**apoc4 Apolipoprotein C-IV, Danio rerio**

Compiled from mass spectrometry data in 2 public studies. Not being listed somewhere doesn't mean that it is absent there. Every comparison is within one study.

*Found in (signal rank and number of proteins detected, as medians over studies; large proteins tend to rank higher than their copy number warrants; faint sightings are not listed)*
* atrium [#1500 of 5300 (1 study)]
* ventricle [#1600 of 5000 (1 study)]
* eye [#1600 of 2700 (1 study)]